Danio rerio rpa2 Replication factor A protein 2

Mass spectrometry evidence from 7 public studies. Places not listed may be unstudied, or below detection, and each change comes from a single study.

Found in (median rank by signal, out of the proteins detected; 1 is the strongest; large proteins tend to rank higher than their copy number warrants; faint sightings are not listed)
• PAC2 cells; rank 1300 of 6400 (1 study)
• embryo; rank 1200 of 3800 (1 study)
• testis; rank 680 of 1100 (1 study)
• endothelial cells; rank 1000 of 2000 (1 study)
• sperm; rank 2100 of 4700 (1 study)
• larval trunk; rank 2500 of 5700 (1 study)
• atrium; rank 2500 of 5300 (1 study)
• ventricle; rank 3400 of 5000 (1 study)

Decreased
• zebrafish PAC2 embryonic cell line cultured cells | day 28 (late stationary phase) vs day 4 (early exponential phase) | 3.9-fold (n=3)
• zebrafish PAC2 embryonic cell line cultured cells | day 18 (early stationary phase) vs day 7 (mid-exponential phase) | 2.7-fold (n=3)